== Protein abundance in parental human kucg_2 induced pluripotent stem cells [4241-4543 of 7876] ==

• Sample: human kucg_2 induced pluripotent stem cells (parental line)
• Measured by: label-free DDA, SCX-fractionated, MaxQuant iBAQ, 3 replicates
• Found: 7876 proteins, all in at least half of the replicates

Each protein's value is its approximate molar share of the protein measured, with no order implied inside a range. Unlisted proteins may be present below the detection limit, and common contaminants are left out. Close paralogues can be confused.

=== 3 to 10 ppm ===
• AAK1 – AP2-associated protein kinase 1
• ACAP2 – Arf-GAP with coiled-coil, ANK repeat and PH domain-containing protein 2
• ACSS3 – Acyl-CoA synthetase short-chain family member 3, mitochondrial
• AGA – N(4)-(beta-N-acetylglucosaminyl)-L-asparaginase
• AGTPBP1 – Cytosolic carboxypeptidase 1
• ALG2 – Alpha-1,3/1,6-mannosyltransferase ALG2
• ALKBH5 – RNA demethylase ALKBH5
• AMDHD2 – N-acetylglucosamine-6-phosphate deacetylase
• AMT – Aminomethyltransferase, mitochondrial
• ANAPC13 – Anaphase-promoting complex subunit 13
• ARFGEF3 – Brefeldin A-inhibited guanine nucleotide-exchange protein 3
• ARHGAP12 – Rho GTPase-activating protein 12
• ARHGEF10 – Rho guanine nucleotide exchange factor 10
• ARID1B – AT-rich interactive domain-containing protein 1B
• ARL5B – ADP-ribosylation factor-like protein 5B
• ASDURF – ASNSD1 upstream open reading frame protein
• ATAD3B – ATPase family AAA domain-containing protein 3B
• ATG101 – Autophagy-related protein 101
• ATP2C1 – Calcium-transporting ATPase type 2C member 1
• ATP6V0D2 – V-type proton ATPase subunit d 2
• B4GAT1 – Beta-1,4-glucuronyltransferase 1
• BCKDK – Branched-chain alpha-ketoacid dehydrogenase kinase
• BCL2L12 – Bcl-2-like protein 12
• BCR – Breakpoint cluster region protein
• BLOC1S1 – Biogenesis of lysosome-related organelles complex 1 subunit 1
• BPGM – Bisphosphoglycerate mutase
• BRAP – BRCA1-associated protein
• C11orf54 – Ester hydrolase C11orf54
• C9orf85 – Uncharacterized protein C9orf85
• CADM1 – Cell adhesion molecule 1
• CADM4 – Cell adhesion molecule 4
• CAT – Catalase
• CCDC186 – Coiled-coil domain-containing protein 186
• CCDC71 – Coiled-coil domain-containing protein 71
• CCDC97 – Coiled-coil domain-containing protein 97
• CD58 – Lymphocyte function-associated antigen 3
• CDC27 – Cell division cycle protein 27 homolog
• CDC6 – Cell division control protein 6 homolog
• CDCA7 – Cell division cycle-associated protein 7
• CDK6 – Cyclin-dependent kinase 6
• CDKN3 – Cyclin-dependent kinase inhibitor 3
• CDYL – Chromodomain Y-like protein
• CENPF – Centromere protein F
• CEP131 – Centrosomal protein of 131 kDa
• CEP170 – Centrosomal protein of 170 kDa
• CHCHD7 – Coiled-coil-helix-coiled-coil-helix domain-containing protein 7
• CHKA – Choline kinase alpha
• CHMP6 – Charged multivesicular body protein 6
• CITED2 – Cbp/p300-interacting transactivator 2
• CLN3 – Battenin
• CMIP – C-Maf-inducing protein
• CNNM3 – Metal transporter CNNM3
• COG1 – Conserved oligomeric Golgi complex subunit 1
• COG4 – Conserved oligomeric Golgi complex subunit 4
• COG7 – Conserved oligomeric Golgi complex subunit 7
• COL4A2 – Collagen alpha-2(IV) chain
• COMMD10 – COMM domain-containing protein 10
• COMMD7 – COMM domain-containing protein 7
• COMTD1 – Catechol O-methyltransferase domain-containing protein 1
• COQ8A – Atypical kinase COQ8A, mitochondrial
• CORO2A – Coronin-2A
• COX14 – Cytochrome c oxidase assembly protein COX14
• CTSF – Cathepsin F
• DCTN5 – Dynactin subunit 5
• DDR1 – Epithelial discoidin domain-containing receptor 1
• DDX31 – ATP-dependent DNA helicase DDX31
• DDX55 – ATP-dependent RNA helicase DDX55
• DESI2 – Deubiquitinase DESI2
• DGKH – Diacylglycerol kinase eta
• DHDDS – Dehydrodolichyl diphosphate synthase complex subunit DHDDS
• DHRS7B – Dehydrogenase/reductase SDR family member 7B
• DHX40 – Probable ATP-dependent RNA helicase DHX40
• DLGAP4 – Disks large-associated protein 4
• DNAJB12 – DnaJ homolog subfamily B member 12
• DNAJC15 – DnaJ homolog subfamily C member 15
• DPH2 – 2-(3-amino-3-carboxypropyl)histidine synthase subunit 2
• DPP9 – Dipeptidyl peptidase 9
• DYNLT3 – Dynein light chain Tctex-type 3
• EEFSEC – Selenocysteine-specific elongation factor
• EIF2AK4 – eIF-2-alpha kinase GCN2
• ELMO2 – Engulfment and cell motility protein 2
• ENKD1 – Enkurin domain-containing protein 1
• ENO3 – Beta-enolase
• EPS15 – Epidermal growth factor receptor substrate 15
• ERCC2 – General transcription and DNA repair factor IIH helicase subunit XPD
• ERF – ETS domain-containing transcription factor ERF
• ETV6 – Transcription factor ETV6
• EXOC6B – Exocyst complex component 6B
• EXTL2 – Exostosin-like 2
• EZH2 – Histone-lysine N-methyltransferase EZH2
• FAM107B – Protein FAM107B
• FAM114A2 – Protein FAM114A2
• FAM120A – Constitutive coactivator of PPAR-gamma-like protein 1
• FAT1 – Protocadherin Fat 1
• FBLN1 – Fibulin-1
• FBXL15 – F-box/LRR-repeat protein 15
• FECH – Ferrochelatase, mitochondrial
• FGD4 – FYVE, RhoGEF and PH domain-containing protein 4
• FOXK1 – Forkhead box protein K1
• FOXRED1 – FAD-dependent oxidoreductase domain-containing protein 1
• FPGS – Folylpolyglutamate synthase, mitochondrial
• FTSJ1 – tRNA (cytidine(32)/guanosine(34)-2'-O)-methyltransferase
• FXR2 – RNA-binding protein FXR2
• G2E3 – G2/M phase-specific E3 ubiquitin-protein ligase
• GABRB3 – Gamma-aminobutyric acid receptor subunit beta-3
• GAN – Gigaxonin
• GMEB2 – Glucocorticoid modulatory element-binding protein 2
• GNPAT – Dihydroxyacetone phosphate acyltransferase
• GOLGA5 – Golgin subfamily A member 5
• GPAT4 – Glycerol-3-phosphate acyltransferase 4
• GPS2 – G protein pathway suppressor 2
• GRIPAP1 – GRIP1-associated protein 1
• GSTCD – Glutathione S-transferase C-terminal domain-containing protein
• GSTM2 – Glutathione S-transferase Mu 2
• GSTM3 – Glutathione S-transferase Mu 3
• GSTT2B/GSTT2 – Glutathione S-transferase theta-2B
• GTPBP8 – GTP-binding protein 8
• HAGH – Hydroxyacylglutathione hydrolase, mitochondrial
• HAUS2 – HAUS augmin-like complex subunit 2
• HERC4 – Probable E3 ubiquitin-protein ligase HERC4
• HLCS – Biotin--protein ligase
• HMGCR – 3-hydroxy-3-methylglutaryl-coenzyme A reductase
• HSPB8 – Heat shock protein beta-8
• IBA57 – Iron-sulfur cluster assembly factor IBA57, mitochondrial
• ICMT – Protein-S-isoprenylcysteine O-methyltransferase
• IDO1 – Indoleamine 2,3-dioxygenase 1
• IFRD2 – Interferon-related developmental regulator 2
• IGSF8 – Immunoglobulin superfamily member 8
• ING3 – Inhibitor of growth protein 3
• INTS1 – Integrator complex subunit 1
• INTS6 – Integrator complex subunit 6
• IRF2BP2 – Interferon regulatory factor 2-binding protein 2
• JADE1 – Protein Jade-1
• KCT2 – Keratinocyte-associated transmembrane protein 2
• KCTD15 – BTB/POZ domain-containing protein KCTD15
• KHDC4 – KH homology domain-containing protein 4
• KIF15 – Kinesin-like protein KIF15
• LDLR – Low-density lipoprotein receptor
• LRRFIP2 – Leucine-rich repeat flightless-interacting protein 2
• LZIC – Protein LZIC
• MAP2K7 – Dual specificity mitogen-activated protein kinase kinase 7
• MAPKAPK3 – MAP kinase-activated protein kinase 3
• MARK3 – MAP/microtubule affinity-regulating kinase 3
• MED10 – Mediator of RNA polymerase II transcription subunit 10
• MED23 – Mediator of RNA polymerase II transcription subunit 23
• MED6 – Mediator of RNA polymerase II transcription subunit 6
• MEN1 – Menin
• METTL15 – 12S rRNA N(4)-cytidine methyltransferase METTL15
• METTL26 – Methyltransferase-like 26
• METTL2B – tRNA N(3)-cytidine methyltransferase METTL2B
• MICU1 – Calcium uptake protein 1, mitochondrial
• MIEN1 – Migration and invasion enhancer 1
• MIER1 – Mesoderm induction early response protein 1
• MME – Neprilysin
• MOCS2 – Molybdopterin synthase sulfur carrier subunit
• MPV17L2 – Mpv17-like protein 2
• MSRA – Mitochondrial peptide methionine sulfoxide reductase
• MSTO1 – Protein misato homolog 1
• MTG1 – Mitochondrial ribosome-associated GTPase 1
• MTMR12 – Myotubularin-related protein 12
• MTMR9 – Myotubularin-related protein 9
• MTRES1 – Mitochondrial transcription rescue factor 1
• MVK – Mevalonate kinase
• MYO9B – Unconventional myosin-IXb
• NAA16 – N-alpha-acetyltransferase 16, NatA auxiliary subunit
• NBN – Nibrin
• NCKIPSD – NCK-interacting protein with SH3 domain
• NDE1 – Nuclear distribution protein nudE homolog 1
• NEPRO – Nucleolus and neural progenitor protein
• NGRN – Neugrin
• NIPBL – Nipped-B-like protein
• NIPSNAP3A – Protein NipSnap homolog 3A
• NLRP2 – NACHT, LRR and PYD domains-containing protein 2
• NOM1 – Nucleolar MIF4G domain-containing protein 1
• NRBF2 – Nuclear receptor-binding factor 2
• NSMCE1 – Non-structural maintenance of chromosomes element 1 homolog
• NSMCE2 – E3 SUMO-protein ligase NSE2
• NSMCE4A – Non-structural maintenance of chromosomes element 4 homolog A
• NTS – Neurotensin/neuromedin N
• ODR4 – Protein odr-4 homolog
• OGFR – Opioid growth factor receptor
• ORMDL2 – ORM1-like protein 2
• OTUD4 – OTU domain-containing protein 4
• PAGR1 – PAXIP1-associated glutamate-rich protein 1
• PARG – Poly(ADP-ribose) glycohydrolase
• PARL – Presenilin-associated rhomboid-like protein, mitochondrial
• PCGF6 – Polycomb group RING finger protein 6
• PDSS2 – All trans-polyprenyl-diphosphate synthase PDSS2
• PFKFB2 – 6-phosphofructo-2-kinase/fructose-2,6-bisphosphatase 2
• PGS1 – CDP-diacylglycerol--glycerol-3-phosphate 3-phosphatidyltransferase, mitochondrial
• PHC1 – Polyhomeotic-like protein 1
• PHF23 – PHD finger protein 23
• PHF3 – PHD finger protein 3
• PISD – Phosphatidylserine decarboxylase proenzyme, mitochondrial
• PKN1 – Serine/threonine-protein kinase N1
• PKN2 – Serine/threonine-protein kinase N2
• PLBD1 – Phospholipase B-like 1
• PLEKHF1 – Pleckstrin homology domain-containing family F member 1
• PLSCR1 – Phospholipid scramblase 1
• PMAIP1 – Phorbol-12-myristate-13-acetate-induced protein 1
• PNPLA6 – Patatin-like phospholipase domain-containing protein 6
• POFUT1 – GDP-fucose protein O-fucosyltransferase 1
• POGLUT1 – Protein O-glucosyltransferase 1
• POLE4 – DNA polymerase epsilon subunit 4
• POLR3B – DNA-directed RNA polymerase III subunit RPC2
• POM121 – Nuclear envelope pore membrane protein POM 121
• PON2 – Serum paraoxonase/arylesterase 2
• POP1 – Ribonucleases P/MRP protein subunit POP1
• POP5 – Ribonuclease P/MRP protein subunit POP5
• PPIP5K2 – Inositol hexakisphosphate and diphosphoinositol-pentakisphosphate kinase 2
• PPM1H – Protein phosphatase 1H
• PPP1R11 – E3 ubiquitin-protein ligase PPP1R11
• PPP4R1 – Serine/threonine-protein phosphatase 4 regulatory subunit 1
• PPP6R2 – Serine/threonine-protein phosphatase 6 regulatory subunit 2
• PROCR – Endothelial protein C receptor
• PROSER1 – Proline and serine-rich protein 1
• PRR5-ARHGAP8 – PRR5-ARHGAP8 readthrough
• PSMB8 – Proteasome subunit beta type-8
• PSMG4 – Proteasome assembly chaperone 4
• PTPMT1 – Phosphatidylglycerophosphatase and protein-tyrosine phosphatase 1
• PUM2 – Pumilio homolog 2
• PXDN – Peroxidasin homolog
• RAB39A – Ras-related protein Rab-39A
• RAB6B – Ras-related protein Rab-6B
• RABEPK – Rab9 effector protein with kelch motifs
• RABGAP1 – Rab GTPase-activating protein 1
• RACGAP1 – Rac GTPase-activating protein 1
• RAD23A – UV excision repair protein RAD23 homolog A
• RAF1 – RAF proto-oncogene serine/threonine-protein kinase
• RARS2 – Probable arginine--tRNA ligase, mitochondrial
• RASA1 – Ras GTPase-activating protein 1
• RBM5 – RNA-binding protein 5
• RFX5 – DNA-binding protein RFX5
• RHPN2/RHPN2P1 – Rhophilin-2
• RIPOR2 – Rho family-interacting cell polarization regulator 2
• RNASET2 – Ribonuclease T2
• RNF113A – E3 ubiquitin-protein ligase RNF113A
• RNF167 – E3 ubiquitin-protein ligase RNF167
• RP9 – Retinitis pigmentosa 9 protein
• RPAP1 – RNA polymerase II-associated protein 1
• RPP25 – Ribonuclease P protein subunit p25
• SCARB2 – Lysosome membrane protein 2
• SCO2 – Protein SCO2 homolog, mitochondrial
• SEMA6A – Semaphorin-6A
• SEPTIN6 – Septin-6
• SERPINE2 – Glia-derived nexin
• SETDB1 – Histone-lysine N-methyltransferase SETDB1
• SIX5 – Homeobox protein SIX5
• SLBP – Histone RNA hairpin-binding protein
• SLC25A21 – Mitochondrial 2-oxodicarboxylate carrier
• SLC27A4 – Long-chain fatty acid transport protein 4
• SLC44A1 – Choline transporter-like protein 1
• SMAD1 – Mothers against decapentaplegic homolog 1
• SNX18 – Sorting nexin-18
• SNX8 – Sorting nexin-8
• STK38L – Serine/threonine-protein kinase 38-like
• SUN1 – SUN domain-containing protein 1
• SUZ12 – Polycomb protein SUZ12
• TACC2 – Transforming acidic coiled-coil-containing protein 2
• TGOLN2 – Trans-Golgi network integral membrane protein 2
• TIMM10B – Mitochondrial import inner membrane translocase subunit Tim10 B
• TIMM29 – Mitochondrial import inner membrane translocase subunit Tim29
• TJAP1 – Tight junction-associated protein 1
• TM7SF2 – Delta(14)-sterol reductase TM7SF2
• TMEM138 – Transmembrane protein 138
• TMEM223 – Transmembrane protein 223
• TMEM35A – Novel acetylcholine receptor chaperone
• TMUB1 – Transmembrane and ubiquitin-like domain-containing protein 1
• TMUB2 – Transmembrane and ubiquitin-like domain-containing protein 2
• TNFRSF10B – Tumor necrosis factor receptor superfamily member 10B
• TRAPPC6B – Trafficking protein particle complex subunit 6B
• TRIM2 – Tripartite motif-containing protein 2
• TRIML2 – Probable E3 ubiquitin-protein ligase TRIML2
• TRMT11 – tRNA (guanine(10)-N(2))-methyltransferase TRMT11
• TTF2 – Transcription termination factor 2
• TUSC3 – Dolichyl-diphosphooligosaccharide--protein glycosyltransferase subunit TUSC3
• TWSG1 – Twisted gastrulation protein homolog 1
• USP13 – Ubiquitin carboxyl-terminal hydrolase 13
• USP4 – Ubiquitin carboxyl-terminal hydrolase 4
• UTP23 – rRNA-processing protein UTP23 homolog
• UTRN – Utrophin
• VPS33B – Vacuolar protein sorting-associated protein 33B
• VPS51 – Vacuolar protein sorting-associated protein 51 homolog
• VPS72 – Vacuolar protein sorting-associated protein 72 homolog
• WDR54 – WD repeat-containing protein 54
• WFS1 – Wolframin
• WRNIP1 – ATPase WRNIP1
• XPNPEP3 – Xaa-Pro aminopeptidase 3
• XPO6 – Exportin-6
• XXYLT1 – Xyloside xylosyltransferase 1
• YBEY – Endoribonuclease YbeY
• YIPF3 – Protein YIPF3
• YPEL5 – Protein yippee-like 5
• ZBTB8OS – Protein archease
• ZC2HC1A – Zinc finger C2HC domain-containing protein 1A
• ZC3H7A – Zinc finger CCCH domain-containing protein 7A
• ZC3H7B – Zinc finger CCCH domain-containing protein 7B
• ZC4H2 – Zinc finger C4H2 domain-containing protein
• ZCCHC10 – Zinc finger CCHC domain-containing protein 10
• ZCRB1 – Zinc finger CCHC-type and RNA-binding motif-containing protein 1
• ZDHHC20 – Palmitoyltransferase ZDHHC20
• ZNF589 – Zinc finger protein 589
• ZNF830 – Zinc finger protein 830